**NCU00177, Phosphoribosylformylglycinamidine cyclo-ligase, Neurospora crassa**

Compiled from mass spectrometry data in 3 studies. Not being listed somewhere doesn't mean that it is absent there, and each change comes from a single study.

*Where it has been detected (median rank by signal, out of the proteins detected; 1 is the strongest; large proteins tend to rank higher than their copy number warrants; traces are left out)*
- mycelium  #190 of 3600 (1 study)
- cultured cells  #220 of 3200 (2 studies, 170 to 260)
- conidia  #250 of 3600 (1 study)